Title: smap (Small acidic protein) in Danio rerio [Q7ZVC9]

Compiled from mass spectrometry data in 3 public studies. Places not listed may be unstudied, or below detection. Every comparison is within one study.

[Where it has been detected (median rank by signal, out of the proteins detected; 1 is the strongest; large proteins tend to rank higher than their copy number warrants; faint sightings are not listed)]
- brain; rank 410 of 800 (1 study)
- retina; rank 630 of 1300 (1 study)
- embryo; rank 2500 of 3800 (1 study)